== DBF4 (DDK kinase regulatory subunit DBF4) in Saccharomyces cerevisiae ==

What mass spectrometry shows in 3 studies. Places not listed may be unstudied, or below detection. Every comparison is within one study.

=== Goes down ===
  2 h glycerol at 37°C vs glucose, wild type, in Saccharomyces cerevisiae BY4741 cells: 2.2x (n=4)

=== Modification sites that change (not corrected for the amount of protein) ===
  S11 phosphorylation (P32325): nitrogen starvation vs exponential growth, wild type, in Saccharomyces cerevisiae wild-type cells grown in synthetic dextrose complete medium: 1.6x lower (n=6)
  S623 phosphorylation (P32325): nocodazole mitotic arrest (90 min) vs early S-phase (30 min) after release from G1, in W303 Saccharomyces cerevisiae cells synchronized in G1 with alpha factor and released: 1.8x higher (n=3)
  S623 phosphorylation (P32325): nitrogen starvation vs exponential growth, wild type, in Saccharomyces cerevisiae wild-type cells grown in synthetic dextrose complete medium: 2x lower (n=6)
  T413 phosphorylation (P32325): nitrogen starvation vs exponential growth, wild type, in Saccharomyces cerevisiae wild-type cells grown in synthetic dextrose complete medium: 2.2x lower (n=6)
  T457 phosphorylation (P32325): nitrogen starvation vs exponential growth, wild type, in Saccharomyces cerevisiae wild-type cells grown in synthetic dextrose complete medium: 4.1x lower (n=6)
  T473 phosphorylation (P32325): nitrogen starvation vs exponential growth, wild type, in Saccharomyces cerevisiae wild-type cells grown in synthetic dextrose complete medium: 2.3x lower (n=6)
  T621 phosphorylation (P32325): nitrogen starvation vs exponential growth, wild type, in Saccharomyces cerevisiae wild-type cells grown in synthetic dextrose complete medium: 1.5x lower (n=6)